== At2g16940 (At2g16940), Arabidopsis thaliana ==

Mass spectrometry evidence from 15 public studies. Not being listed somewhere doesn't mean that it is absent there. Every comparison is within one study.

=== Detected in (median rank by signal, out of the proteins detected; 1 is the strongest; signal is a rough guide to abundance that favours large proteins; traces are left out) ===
* root | rank 3000 of 7100 (2 studies, 2200 to 3700)
* leaf | rank 2600 of 4300 (1 study)
* seed | rank 3800 of 7800 (1 study)
* seedling | rank 3200 of 5000 (5 studies, 2900 to 3500)
* whole plant | rank 5000 of 8500 (2 studies, 3700 to 6300)

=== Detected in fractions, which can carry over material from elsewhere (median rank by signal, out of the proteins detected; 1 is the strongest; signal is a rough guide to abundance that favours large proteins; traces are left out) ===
* cell suspension culture, soluble fraction | rank 1700 of 6000 (1 study)

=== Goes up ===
* 24 h white light vs 0 h (etiolated), in whole seedlings of Arabidopsis thaliana Col-0 grown 3 days in the dark: 6.2-fold (n=3)
* 48 h white light vs 0 h (etiolated), in whole seedlings of Arabidopsis thaliana Col-0 grown 3 days in the dark: 9.7-fold (n=3)
* 72 h white light vs 0 h (etiolated), in whole seedlings of Arabidopsis thaliana Col-0 grown 3 days in the dark: 8.3-fold (n=3)
* 96 h white light vs 0 h (etiolated), in whole seedlings of Arabidopsis thaliana Col-0 grown 3 days in the dark: 9.5-fold (n=3)
* 150 mM NaCl for 2 days vs untreated, in Col-0, in seedlings of Arabidopsis thaliana Col-0: 1.6-fold (n=3)
* carbon starvation vs control with carbon, in Arabidopsis thaliana Col-0 plants: 3-fold (n=4)
* carbon starvation vs control with carbon, in atg8 nine-gene mutant, in Arabidopsis thaliana plants: 1.6-fold (n=4)

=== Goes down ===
* imbibed (48 h) vs after-ripened seeds, monosomal fraction, in seeds of Arabidopsis thaliana accession Cvi-0: 2.2-fold (n=3)

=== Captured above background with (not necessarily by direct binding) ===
* NRPD1-3xFLAG pull-down vs nrpd1-3 mutant without tag, in anti-FLAG pull-downs from flowers of Arabidopsis thaliana: 6.3-fold (n=3)
* AtGRP7 RNA-bait pull-down vs empty beads, in pull-downs with beads from nucleoplasmic protein extract of Arabidopsis thaliana: 2.5-fold (n=4)